Title: Mus musculus Solute carrier family 7 member 13 (Slc7a13)

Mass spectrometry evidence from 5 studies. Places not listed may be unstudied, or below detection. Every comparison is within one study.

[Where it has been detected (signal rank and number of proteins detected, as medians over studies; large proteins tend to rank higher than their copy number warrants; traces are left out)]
kidney; #3100 of 6200 (4 studies, 1600 to 4600)

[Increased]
4 weeks vs 1 week of age — kidney of C57BL/6J mice — 7.4× (n=10)

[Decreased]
ischemia-reperfusion injury vs sham, both on methionine-deprived diet — kidney of male mice — 1.8× (n=3)